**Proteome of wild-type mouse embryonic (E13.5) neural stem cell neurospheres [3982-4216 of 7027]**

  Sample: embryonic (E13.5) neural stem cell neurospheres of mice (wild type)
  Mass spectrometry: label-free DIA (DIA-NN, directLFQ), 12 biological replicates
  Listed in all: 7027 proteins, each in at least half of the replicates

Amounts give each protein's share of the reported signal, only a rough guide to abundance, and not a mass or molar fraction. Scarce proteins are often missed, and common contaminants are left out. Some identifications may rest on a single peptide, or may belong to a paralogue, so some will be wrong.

| Rank | Gene | Protein id | Abundance (ppm) | Found in |
| --- | --- | --- | --- | --- |
| 3982 | Noc2l | Q9WV70 | 17 | 12/12 |
| 3983 | DSCC1 | Q14AI0 | 17 | 12/12 |
| 3984 | Rela | Q04207 | 17 | 12/12 |
| 3985 | Scaf8 | Q6DID3 | 17 | 12/12 |
| 3986 | Babam2 | Q8K3W0 | 17 | 12/12 |
| 3987 | Prkd1/Prkd3 | Q62101 | 17 | 12/12 |
| 3988 | Galk2 | Q68FH4 | 17 | 10/12 |
| 3989 | Lyst | P97412 | 17 | 10/12 |
| 3990 | Cdk9 | Q99J95 | 17 | 12/12 |
| 3991 | Chaf1b | Q9D0N7 | 17 | 12/12 |
| 3992 | Sh2b1 | Q91ZM2 | 17 | 12/12 |
| 3993 | Phax | Q9JJT9 | 17 | 12/12 |
| 3994 | Faim | Q9WUD8 | 17 | 12/12 |
| 3995 | Wdr45b | Q9CR39 | 17 | 12/12 |
| 3996 | Pithd1 | Q8BWR2 | 17 | 12/12 |
| 3997 | Znf148 | Q61624 | 17 | 12/12 |
| 3998 | Sort1 | Q6PHU5 | 17 | 12/12 |
| 3999 | Tmod3 | Q9JHJ0 | 17 | 12/12 |
| 4000 | Gdpd2 | Q9ESM6 | 17 | 10/12 |
| 4001 | Chmp3 | Q9CQ10 | 17 | 12/12 |
| 4002 | Mark2 | Q05512 | 17 | 12/12 |
| 4003 | Slc44a1 | Q6X893 | 17 | 12/12 |
| 4004 | Polr2h | Q923G2 | 17 | 12/12 |
| 4005 | Tead1 | P30051 | 17 | 12/12 |
| 4006 | Map3k7 | Q62073 | 17 | 12/12 |
| 4007 | Aasdhppt | Q9CQF6 | 17 | 12/12 |
| 4008 | Ubac2 | Q8R1K1 | 17 | 12/12 |
| 4009 | Hsd17b7 | O88736 | 17 | 12/12 |
| 4010 | Rexo4 | Q6PAQ4 | 17 | 12/12 |
| 4011 | Slc39a6 | Q8C145 | 17 | 12/12 |
| 4012 | Dmxl2 | Q8BPN8 | 17 | 12/12 |
| 4013 | Pno1 | Q9CPS7 | 17 | 12/12 |
| 4014 | Bicd1 | Q8BR07 | 17 | 12/12 |
| 4015 | Otud7b | B2RUR8 | 17 | 12/12 |
| 4016 | Ccdc12 | Q8R344 | 17 | 12/12 |
| 4017 | Tfb1m | Q8JZM0 | 17 | 11/12 |
| 4018 | Golga4 | Q91VW5 | 17 | 12/12 |
| 4019 | Mblac2 | Q8BL86 | 17 | 12/12 |
| 4020 | Pbx3/Pbx1 | O35317 | 17 | 12/12 |
| 4021 | Suds3 | Q8BR65 | 17 | 12/12 |
| 4022 | Dicer1 | Q8R418 | 17 | 12/12 |
| 4023 | Smc5 | Q8CG46 | 17 | 12/12 |
| 4024 | Stambp | Q9CQ26 | 17 | 12/12 |
| 4025 | Pla2g6 | P97819 | 17 | 12/12 |
| 4026 | Pik3ca | P42337 | 17 | 12/12 |
| 4027 | Kin | Q8K339 | 17 | 12/12 |
| 4028 | Nrxn2 | E9Q7X7 | 17 | 12/12 |
| 4029 | Sox5/Sox6 | P35710 | 17 | 12/12 |
| 4030 | Wipi2 | Q80W47 | 17 | 11/12 |
| 4031 | Xxylt1 | Q3U4G3 | 17 | 12/12 |
| 4032 | Isy1 | Q69ZQ2 | 17 | 12/12 |
| 4033 | Use1 | Q9CQ56 | 16 | 12/12 |
| 4034 | Rufy2 | Q8R4C2 | 16 | 12/12 |
| 4035 | Qsox2 | Q3TMX7 | 16 | 12/12 |
| 4036 | Isg20l2 | Q3U1G5 | 16 | 12/12 |
| 4037 | Slc4a1ap | E9PX68 | 16 | 12/12 |
| 4038 | Pip4p2 | Q9CZX7 | 16 | 6/12 |
| 4039 | Med20 | Q9R0X0 | 16 | 12/12 |
| 4040 | Plk1 | Q07832 | 16 | 10/12 |
| 4041 | Ciz1 | Q8VEH2 | 16 | 12/12 |
| 4042 | Sos2/Sos1 | Q02384 | 16 | 12/12 |
| 4043 | Glrx5 | Q80Y14 | 16 | 12/12 |
| 4044 | Gatd1 | Q8BFQ8 | 16 | 11/12 |
| 4045 | Avl9 | Q80U56 | 16 | 12/12 |
| 4046 | Tbk1 | Q9WUN2 | 16 | 12/12 |
| 4047 | Dtna | Q9D2N4 | 16 | 12/12 |
| 4048 | Krtcap2 | Q5RL79 | 16 | 12/12 |
| 4049 | Traf6 | P70196 | 16 | 10/12 |
| 4050 | Arb2a | Q3TNH5 | 16 | 12/12 |
| 4051 | Mrpl32 | Q9DCI9 | 16 | 12/12 |
| 4052 | Dcun1d5 | Q9CXV9 | 16 | 12/12 |
| 4053 | Cbx4 | O55187 | 16 | 12/12 |
| 4054 | Med27 | Q9DB40 | 16 | 12/12 |
| 4055 | Ppp6r2 | Q8R3Q2 | 16 | 10/12 |
| 4056 | Cox7c | P17665 | 16 | 12/12 |
| 4057 | Rragc | Q99K70 | 16 | 12/12 |
| 4058 | Ndrg1 | Q62433 | 16 | 11/12 |
| 4059 | Aff4 | Q9ESC8 | 16 | 12/12 |
| 4060 | Fut11 | Q8BHC9 | 16 | 12/12 |
| 4061 | Trappc12 | Q8K2L8 | 16 | 12/12 |
| 4062 | Trim47 | Q8C0E3 | 16 | 12/12 |
| 4063 | Pip5k1c | O70161 | 16 | 12/12 |
| 4064 | Becn1 | O88597 | 16 | 12/12 |
| 4065 | Tom1l2 | Q5SRX1 | 16 | 12/12 |
| 4066 | Map6 | Q7TSJ2 | 16 | 12/12 |
| 4067 | Gprc5b | Q923Z0 | 16 | 12/12 |
| 4068 | Pdlim4 | P70271 | 16 | 10/12 |
| 4069 | Bod1l | E9Q6J5 | 16 | 12/12 |
| 4070 | Nt5dc3 | Q3UHB1 | 16 | 12/12 |
| 4071 | Coq8b | Q566J8 | 16 | 12/12 |
| 4072 | Phactr4 | Q501J7 | 16 | 12/12 |
| 4073 | Slc12a6/Slc12a4 | Q924N4 | 16 | 12/12 |
| 4074 | Nxn | P97346 | 16 | 12/12 |
| 4075 | Gnaz/Gna11/Gnaq/… | O70443 | 16 | 12/12 |
| 4076 | Qtrt1 | Q9JMA2 | 16 | 12/12 |
| 4077 | Igf2bp2 | Q5SF07 | 16 | 9/12 |
| 4078 | Pcdh10 | E9PXQ7 | 16 | 12/12 |
| 4079 | Hdac8 | Q8VH37 | 16 | 12/12 |
| 4080 | Bltp3a | B2KF50 | 16 | 12/12 |
| 4081 | Hdac3 | O88895 | 16 | 12/12 |
| 4082 | Edil3 | O35474 | 16 | 12/12 |
| 4083 | Slc9a6 | A1L3P4 | 16 | 12/12 |
| 4084 | Mrps14 | Q9CR88 | 16 | 12/12 |
| 4085 | Vangl2 | Q91ZD4 | 16 | 12/12 |
| 4086 | Nrxn3/Nrxn1 | Q6P9K9 | 16 | 12/12 |
| 4087 | Taf1 | Q80UV9 | 16 | 12/12 |
| 4088 | Uqcc1 | Q9CWU6 | 16 | 12/12 |
| 4089 | Pla2g4a | P47713 | 16 | 12/12 |
| 4090 | Ube2e3/Ube2e2 | P52483 | 16 | 12/12 |
| 4091 | Jak1 | P52332 | 16 | 12/12 |
| 4092 | Rbsn | Q80Y56 | 16 | 12/12 |
| 4093 | Rragd/Rragc | Q7TT45 | 16 | 12/12 |
| 4094 | Rilpl1 | Q9JJC6 | 16 | 12/12 |
| 4095 | Stx6 | Q9JKK1 | 16 | 12/12 |
| 4096 | Rgs3 | Q9DC04 | 16 | 12/12 |
| 4097 | Ankrd13a | Q80UP5 | 16 | 12/12 |
| 4098 | Fbxw8 | Q8BIA4 | 16 | 12/12 |
| 4099 | Spin1 | Q61142 | 16 | 12/12 |
| 4100 | Glmn | Q8BZM1 | 16 | 12/12 |
| 4101 | Akap8l | Q9R0L7 | 16 | 12/12 |
| 4102 | Ubqln1 | Q8R317 | 16 | 12/12 |
| 4103 | Smc6 | Q924W5 | 16 | 12/12 |
| 4104 | Ep300/Crebbp | B2RWS6 | 16 | 12/12 |
| 4105 | Nfkb2 | Q9WTK5 | 16 | 12/12 |
| 4106 | Rdh14 | Q9ERI6 | 16 | 12/12 |
| 4107 | Prkrip1 | Q9CWV6 | 16 | 12/12 |
| 4108 | Iscu | Q9D7P6 | 16 | 12/12 |
| 4109 | Usp34 | Q6ZQ93 | 16 | 12/12 |
| 4110 | Rimoc1 | Q8BR90 | 16 | 12/12 |
| 4111 | Ntrk3 | Q6VNS1 | 16 | 12/12 |
| 4112 | Wdr44 | Q6NVE8 | 16 | 12/12 |
| 4113 | Arsa | P50428 | 16 | 12/12 |
| 4114 | Snx33 | Q4VAA7 | 16 | 12/12 |
| 4115 | Mindy1 | Q76LS9 | 16 | 12/12 |
| 4116 | Gabre | A2AMW3 | 16 | 12/12 |
| 4117 | Nhsl1 | Q8CAF4 | 16 | 12/12 |
| 4118 | Sacs | Q9JLC8 | 16 | 12/12 |
| 4119 | Uckl1 | Q91YL3 | 16 | 12/12 |
| 4120 | Cenpf | E9Q3P4 | 16 | 12/12 |
| 4121 | Kat8 | Q9D1P2 | 16 | 12/12 |
| 4122 | Jam3 | Q9D8B7 | 16 | 12/12 |
| 4123 | Utp11 | Q9CZJ1 | 16 | 12/12 |
| 4124 | Bpgm | P15327 | 16 | 12/12 |
| 4125 | Elapor2 | Q3UZV7 | 16 | 12/12 |
| 4126 | Dgke | Q9R1C6 | 16 | 12/12 |
| 4127 | Rrp15 | Q9CYX7 | 16 | 12/12 |
| 4128 | Usp30 | Q3UN04 | 16 | 12/12 |
| 4129 | Sco2 | Q8VCL2 | 16 | 12/12 |
| 4130 | Mapk8 | Q91Y86 | 16 | 12/12 |
| 4131 | Lfng | O09010 | 16 | 12/12 |
| 4132 | Tbpl1 | P62340 | 16 | 12/12 |
| 4133 | Men1 | O88559 | 16 | 12/12 |
| 4134 | Dmwd | Q08274 | 16 | 12/12 |
| 4135 | Tmbim6 | Q9D2C7 | 16 | 12/12 |
| 4136 | Mrps21 | P58059 | 16 | 12/12 |
| 4137 | Lypla1 | P97823 | 16 | 12/12 |
| 4138 | Niban2 | Q8R1F1 | 16 | 11/12 |
| 4139 | Arl6ip4 | Q9JM93 | 16 | 12/12 |
| 4140 | Cdk13 | Q69ZA1 | 16 | 12/12 |
| 4141 | Slc11a2 | P49282 | 16 | 10/12 |
| 4142 | Phc3 | Q8CHP6 | 16 | 12/12 |
| 4143 | Commd4 | Q9CQ02 | 16 | 12/12 |
| 4144 | Mastl | Q8C0P0 | 16 | 7/12 |
| 4145 | Snap91 | Q61548 | 16 | 12/12 |
| 4146 | Atm | Q62388 | 16 | 12/12 |
| 4147 | Nme7 | Q9QXL8 | 16 | 12/12 |
| 4148 | Slmap | Q3URD3 | 16 | 12/12 |
| 4149 | Amacr | O09174 | 16 | 12/12 |
| 4150 | Aif1l | Q9EQX4 | 16 | 12/12 |
| 4151 | Rsrc2 | A2RTL5 | 16 | 12/12 |
| 4152 | Tmem41b | Q8K1A5 | 16 | 12/12 |
| 4153 | Nubp1 | Q9R060 | 16 | 12/12 |
| 4154 | Tmod1/Tmod3/Tmod2 | P49813 | 16 | 12/12 |
| 4155 | Fbxw11 | Q5SRY7 | 15 | 12/12 |
| 4156 | Sipa1l2 | Q80TE4 | 15 | 12/12 |
| 4157 | Chka | O54804 | 15 | 12/12 |
| 4158 | Map1lc3b | Q9CQV6 | 15 | 12/12 |
| 4159 | Rabif | Q91X96 | 15 | 12/12 |
| 4160 | Bok | O35425 | 15 | 10/12 |
| 4161 | Siae | P70665 | 15 | 12/12 |
| 4162 | Gkap1 | Q9JMB0 | 15 | 12/12 |
| 4163 | Chaf1a | Q9QWF0 | 15 | 11/12 |
| 4164 | Tsen15 | Q8R3W5 | 15 | 12/12 |
| 4165 | Ube2f | Q9CY34 | 15 | 12/12 |
| 4166 | Thnsl1 | Q8BH55 | 15 | 12/12 |
| 4167 | Uevld | Q3U1V6 | 15 | 12/12 |
| 4168 | Exd2 | Q8VEG4 | 15 | 12/12 |
| 4169 | Trim56 | Q80VI1 | 15 | 12/12 |
| 4170 | Znf830 | Q8R1N0 | 15 | 12/12 |
| 4171 | Leo1 | Q5XJE5 | 15 | 12/12 |
| 4172 | Psmd10 | Q9Z2X2 | 15 | 12/12 |
| 4173 | Ckmt1 | P30275 | 15 | 12/12 |
| 4174 | Eri1 | Q7TMF2 | 15 | 12/12 |
| 4175 | Zmynd11 | Q8R5C8 | 15 | 12/12 |
| 4176 | Ctu1 | Q99J10 | 15 | 12/12 |
| 4177 | Znf330 | Q922H9 | 15 | 12/12 |
| 4178 | Rbbp5 | Q8BX09 | 15 | 12/12 |
| 4179 | Arhgap31 | A6X8Z5 | 15 | 12/12 |
| 4180 | Rcc1l | Q9CYF5 | 15 | 12/12 |
| 4181 | Eef1akmt2 | Q9D853 | 15 | 12/12 |
| 4182 | Cars2 | Q8BYM8 | 15 | 12/12 |
| 4183 | Hacd2 | Q9D3B1 | 15 | 12/12 |
| 4184 | Usp16 | Q99LG0 | 15 | 12/12 |
| 4185 | Mrpl28 | Q9D1B9 | 15 | 12/12 |
| 4186 | Phf21a | Q6ZPK0 | 15 | 12/12 |
| 4187 | Tsc2 | Q61037 | 15 | 12/12 |
| 4188 | Foxred1 | Q3TQB2 | 15 | 12/12 |
| 4189 | Gpcpd1 | Q8C0L9 | 15 | 12/12 |
| 4190 | Tgfbrap1 | Q3UR70 | 15 | 11/12 |
| 4191 | Faah | O08914 | 15 | 12/12 |
| 4192 | Ncbp2 | Q9CQ49 | 15 | 12/12 |
| 4193 | Iba57 | Q8CAK1 | 15 | 12/12 |
| 4194 | Ggt7 | Q99JP7 | 15 | 12/12 |
| 4195 | Naa12 | Q9CQX6 | 15 | 12/12 |
| 4196 | Ndufs6 | P52503 | 15 | 12/12 |
| 4197 | Sco1 | Q5SUC9 | 15 | 12/12 |
| 4198 | Serhl | Q9EPB5 | 15 | 12/12 |
| 4199 | Entpd6 | Q3U0P5 | 15 | 12/12 |
| 4200 | Med12 | A2AGH6 | 15 | 12/12 |
| 4201 | Pomt1 | Q8R2R1 | 15 | 12/12 |
| 4202 | Zfand1 | Q8BFR6 | 15 | 12/12 |
| 4203 | Pfdn1 | Q9CWM4 | 15 | 12/12 |
| 4204 | Xrcc4 | Q924T3 | 15 | 12/12 |
| 4205 | Mrpl35 | Q9CQL6 | 15 | 12/12 |
| 4206 | Tatdn1 | Q6P8M1 | 15 | 11/12 |
| 4207 | Prrc2b | Q7TPM1 | 15 | 12/12 |
| 4208 | Prkaa2 | Q8BRK8 | 15 | 10/12 |
| 4209 | Gpsm1 | Q6IR34 | 15 | 12/12 |
| 4210 | Gtf2e1 | Q9D0D5 | 15 | 12/12 |
| 4211 | Tulp3 | O88413 | 15 | 12/12 |
| 4212 | Dgkb | Q6NS52 | 15 | 12/12 |
| 4213 | Rpp30 | O88796 | 15 | 12/12 |
| 4214 | Atp5f1d | Q9D3D9 | 15 | 12/12 |
| 4215 | Nfxl1 | E9Q8I7 | 15 | 12/12 |
| 4216 | Zer1 | Q80ZJ6 | 15 | 12/12 |